# TG 58:4

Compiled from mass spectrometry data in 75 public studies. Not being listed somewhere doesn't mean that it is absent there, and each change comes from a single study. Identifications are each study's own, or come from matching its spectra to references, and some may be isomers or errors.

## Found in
- blood plasma (Homo sapiens) — 11 studies
- liver (Mus musculus) — 7 studies
- blood serum (Homo sapiens) — 5 studies
- blood plasma (Mus musculus) — 4 studies
- subcutaneous adipose tissue (Homo sapiens) — 3 studies
- sciatic nerve (Mus musculus) — 3 studies
- visceral adipose tissue (Homo sapiens) — 2 studies
- Huh-7 Lok cells (Homo sapiens) — 2 studies
- liver (Homo sapiens) — 2 studies
- heart (Mus musculus) — 2 studies
- peritoneal macrophages (Mus musculus) — 2 studies
- bone marrow-derived macrophages (Mus musculus) — 2 studies
- skeletal muscle (Mus musculus) — 2 studies
- cerebral cortex (Mus musculus) — 2 studies
- hippocampus (Mus musculus) — 2 studies
- hypothalamus (Mus musculus) — 2 studies
- medulla (Mus musculus) — 2 studies
- midbrain (Mus musculus) — 2 studies
- pons (Mus musculus) — 2 studies
- lung airways (Mus musculus) — 2 studies
- blood plasma (Rattus norvegicus) — 2 studies
- liver (Rattus norvegicus) — 2 studies
- eggs (Aedes albopictus) — 1 study
- bulb (Allium sativum) — 1 study
- seed (Arabidopsis thaliana) — 1 study
- duodenum (Canis lupus familiaris) — 1 study
- ileum (Canis lupus familiaris) — 1 study
- MDA-MB-468 cells (Homo sapiens) — 1 study
- adipocytes (Homo sapiens) — 1 study
- Huh7 cells (Homo sapiens) — 1 study
- GSC 8-11 cells (Homo sapiens) — 1 study
- skeletal muscle (Homo sapiens) — 1 study
- muscle (Homo sapiens) — 1 study
- K562 cells (Homo sapiens) — 1 study
- BT-549 cells (Homo sapiens) — 1 study
- prostate (Homo sapiens) — 1 study
- 22Rv1 cells (Homo sapiens) — 1 study
- hepatocytes (Homo sapiens) — 1 study
- HCT116 cells (Homo sapiens) — 1 study
- brain organoids (Homo sapiens) — 1 study
- stool (Homo sapiens) — 1 study
- Hep3B cells (Homo sapiens) — 1 study
- A549 cells (Homo sapiens) — 1 study
- juvenile whole animal (Metacarcinus magister) — 1 study
- cecal contents (Mus musculus) — 1 study
- proximal small intestine (Mus musculus) — 1 study
- distal small intestine (Mus musculus) — 1 study
- dorsal root ganglion (Mus musculus) — 1 study
- macrophages (Mus musculus) — 1 study
- epididymal adipose tissue (Mus musculus) — 1 study
- cecum (Mus musculus) — 1 study
- cecum (Mus musculus with Bacteroides thetaiotaomicron) — 1 study
- kidney (Mus musculus) — 1 study
- cerebellum (Mus musculus) — 1 study
- olfactory bulb (Mus musculus) — 1 study
- thalamus (Mus musculus) — 1 study
- basal ganglia (Mus musculus) — 1 study
- inguinal adipose tissue (Mus musculus) — 1 study
- perigonadal adipose tissue (Mus musculus) — 1 study
- MC38 tumor (Mus musculus) — 1 study
- visceral adipose tissue (Mus musculus) — 1 study
- feces (Mus musculus) — 1 study
- supraspinatus muscle (Rattus norvegicus) — 1 study
- blood serum (Rattus norvegicus) — 1 study
- gastrocnemius muscle (Rattus norvegicus) — 1 study
- heart (Rattus norvegicus) — 1 study
- kidney (Rattus norvegicus) — 1 study
- lung (Rattus norvegicus) — 1 study
- fruit (Solanum lycopersicum) — 1 study

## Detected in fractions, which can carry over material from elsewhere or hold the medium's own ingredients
- blood plasma, lipoprotein fractions (Mus musculus) — 1 study

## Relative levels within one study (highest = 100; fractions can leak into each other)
- Mus musculus: hypothalamus 100, hippocampus 52, olfactory bulb 49, cerebellum 47, down to thalamus 7

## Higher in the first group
- diet reversal to 10% fat vs continued high-fat diet, at 24 weeks, in blood plasma of male C57BL/6 mice: 2.1-fold (n=8)
- diet reversal to 10% fat vs continued high-fat diet, both with streptozotocin, at 24 weeks, in blood plasma of male C57BL/6 mice: 2.5-fold (n=9)
- GLA-rich borage oil meal vs control fat meal, both at 2 h, in blood plasma of healthy adults in a meal-challenge crossover study: 7.3-fold (n=20)
- GLA-rich borage oil meal vs control fat meal, both at 4 h, in blood plasma of healthy adults in a meal-challenge crossover study: 6.4-fold (n=20)
- 2 h after GLA-rich meal vs fasting baseline, in blood plasma of healthy adults in a meal-challenge crossover study: 19-fold (n=22)
- 2 h after control fat meal vs fasting baseline, in blood plasma of healthy adults in a meal-challenge crossover study: 2.7-fold (n=20)
- 2 h vs 0 h after a gamma-linolenic acid (borage oil) meal, in blood plasma of healthy adult volunteers: 21-fold (n=22)
- 4 h vs 0 h after a gamma-linolenic acid (borage oil) meal, in blood plasma of healthy adult volunteers: 15-fold (n=22)
- gamma-linolenic acid (borage oil) meal vs control-fat meal, 2 h after the meal, in blood plasma of healthy adult volunteers: 12-fold (n=20)
- gamma-linolenic acid (borage oil) meal vs control-fat meal, 4 h after the meal, in blood plasma of healthy adult volunteers: 10-fold (n=20)
- 2 h after GLA-rich borage oil meal vs before the meal, in blood plasma of healthy adults: 27-fold (n=22)
- 4 h after GLA-rich borage oil meal vs before the meal, in blood plasma of healthy adults: 20-fold (n=22)
- GLA-rich borage oil meal vs control fat meal, both 2 h after the meal, in blood plasma of healthy adults: 15-fold (n=20)
- GLA-rich borage oil meal vs control fat meal, both 4 h after the meal, in blood plasma of healthy adults: 13-fold (n=20)
- 2 h vs 0 h after gamma-linolenic acid fat meal, in blood plasma of healthy adults: 24-fold (n=22)
- 4 h vs 0 h after gamma-linolenic acid fat meal, in blood plasma of healthy adults: 16-fold (n=22)
- gamma-linolenic acid fat meal vs control fat meal, 2 h after the meal, in blood plasma of healthy adults: 18-fold (n=20)
- gamma-linolenic acid fat meal vs control fat meal, 4 h after the meal, in blood plasma of healthy adults: 13-fold (n=20)
- 2 h vs 0 h after a gamma-linolenic acid-rich fat meal, in blood plasma of healthy adults: 20-fold (n=22)
- 4 h vs 0 h after a gamma-linolenic acid-rich fat meal, in blood plasma of healthy adults: 15-fold (n=22)
- gamma-linolenic acid-rich fat vs control fat meal, 2 h after the meal, in blood plasma of healthy adults: 9.8-fold (n=20)
- gamma-linolenic acid-rich fat vs control fat meal, 4 h after the meal, in blood plasma of healthy adults: 8-fold (n=20)
- GLA fat meal (2 h) vs control fat meal (2 h), in blood plasma of healthy adult volunteers: 47-fold (n=20)
- GLA fat meal (4 h) vs control fat meal (4 h), in blood plasma of healthy adult volunteers: 35-fold (n=20)
- 2 h after GLA fat meal vs baseline, in blood plasma of healthy adult volunteers: 36-fold (n=22)
- 4 h after GLA fat meal vs baseline, in blood plasma of healthy adult volunteers: 25-fold (n=22)
- 2 h vs 0 h after gamma-linolenic acid fat meal, in blood plasma of healthy adult humans: 40-fold (n=22)
- 4 h vs 0 h after gamma-linolenic acid fat meal, in blood plasma of healthy adult humans: 28-fold (n=22)
- gamma-linolenic acid fat meal vs control fat meal, at 2 h, in blood plasma of healthy adult humans: 20-fold (n=20)
- gamma-linolenic acid fat meal vs control fat meal, at 4 h, in blood plasma of healthy adult humans: 18-fold (n=20)
- GLA-rich borage oil meal vs control fat meal, 2 h after the meal, in blood plasma of healthy adults: 22-fold (n=20)
- GLA-rich borage oil meal vs control fat meal, 4 h after the meal, in blood plasma of healthy adults: 17-fold (n=20)
- 2 h after GLA-rich borage oil meal vs before the meal, in blood plasma of healthy adults: 43-fold (n=22)
- 4 h after GLA-rich borage oil meal vs before the meal, in blood plasma of healthy adults: 29-fold (n=22)
- gamma-linolenic acid (borage oil) meal vs control fat meal, both at 2 h, in blood plasma of healthy adults: 8.3-fold (n=20)
- gamma-linolenic acid (borage oil) meal vs control fat meal, both at 4 h, in blood plasma of healthy adults: 6.7-fold (n=20)
- 4 h after gamma-linolenic acid (borage oil) meal vs before the meal, in blood plasma of healthy adults: 11-fold (n=22)
- PTEN and TP53 knockout vs wild type, both 1 month old, in human iPSC-derived brain organoids: 2.7-fold (n=5)
- PTEN, TP53, CDKN2A and CDKN2B knockout vs wild type, both 1 month old, in human iPSC-derived brain organoids: 2.7-fold (n=5)
- PTEN and TP53 knockout vs wild type, both 4 months old, in human iPSC-derived brain organoids: 3-fold (n=5)
- PTEN, TP53, CDKN2A and CDKN2B knockout vs wild type, both 4 months old, in human iPSC-derived brain organoids: 2-fold (n=5)
- high-fat diet vs control diet, at 16 weeks, in dorsal root ganglia of male C57BL/6 mice: 2.6-fold (n=10)
- high-fat diet vs control diet, at 24 weeks, in dorsal root ganglia of male C57BL/6 mice: 2.6-fold (n=10)
- outer layer of 3D spheroid vs 2D monolayer, in human HCT 116 colon carcinoma cells: 6.7-fold (n=4)
- oleic acid (24 h) vs basal medium, in wild-type PNPLA3 cells, in human Hep3B cells expressing wild-type PNPLA3: 2.8-fold (n=12)
- fatty acid-enriched medium vs untreated, in cultured primary human hepatocytes: 2.5-fold (n=4)
- 1000 nM methotrexate (24 h) vs vehicle, in human K562 cells: 5.1-fold (n=10)
- maternal high-fat diet vs maternal control diet, offspring on control diet, in liver of adult male C57BL/6 mice: 6.5-fold (n=5)
- high-fat diet for mother and offspring vs control diet for both, in liver of adult male C57BL/6 mice: 6.5-fold (n=4)
- trans-fatty-acid vs cis-fatty-acid high-fat diet, in liver of Ldlr-/- mice: 1.5-fold (n=10)
- prostate cancer vs adjacent benign tissue, in prostate tissue from prostate cancer patients: 1.8-fold (n=48)
- 60 days after rotator cuff tear vs before tear, in left supraspinatus muscle of rats: 6.1-fold (n=5)

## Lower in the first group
- high-fat diet vs control diet, at 16 weeks, in blood plasma of male C57BL/6 mice: 3.1-fold (n=10)
- high-fat diet vs control diet, at 24 weeks, in blood plasma of male C57BL/6 mice: 2.4-fold (n=8)
- myriocin vs no myriocin, both on trans-unsaturated high-fat diet, in blood plasma of Ldlr-/- mice fed a high-fat diet enriched in trans unsaturated fatty acids: 2-fold (n=10)
- repeated closed-head impacts vs sham, 4 h after, in serum of adult male and female Sprague-Dawley rats: 2.6-fold (n=11)
- diet reversal to 10% fat vs continued high-fat diet, at 24 weeks, in dorsal root ganglia of male C57BL/6 mice: 2.2-fold (n=10)
- diet reversal to 10% fat vs continued high-fat diet, both with streptozotocin, at 24 weeks, in dorsal root ganglia of male C57BL/6 mice: 1.9-fold (n=10)
- macrophage Hif1a knockout vs wild type, maternal high-fat diet and control diet for offspring, in liver of adult male C57BL/6 mice: 7.9-fold (n=5)
- house dust mite sensitization vs saline, filtered air, in microdissected lung airways of adult male BALB/c mice: 1.6-fold (n=8)
- high fat diet vs control diet, in visceral adipose tissue of C57BL/6 mice bearing MC38 tumors: 5.1-fold (n=5)

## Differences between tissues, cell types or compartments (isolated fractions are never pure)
- cerebellum vs cerebral cortex, in brain regions of 92-week-old wild-type C57BL/6N mice: 3.4-fold higher (n=16)
- hippocampus vs cerebral cortex, in brain regions of 92-week-old wild-type C57BL/6N mice: 4.6-fold higher (n=16)
- olfactory bulb vs cerebral cortex, in brain regions of 92-week-old wild-type C57BL/6N mice: 3.4-fold higher (n=15)